## Danio rerio bud31, Protein BUD31 homolog

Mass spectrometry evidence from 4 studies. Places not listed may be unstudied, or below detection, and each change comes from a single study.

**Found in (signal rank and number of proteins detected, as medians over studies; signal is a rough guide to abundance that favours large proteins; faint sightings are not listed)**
• embryo; no. 1900 of 7700 (1 study)
• endothelial cells; no. 1200 of 2000 (1 study)
• PAC2 cells; no. 3400 of 6400 (1 study)
• liver; no. 3700 of 5200 (1 study)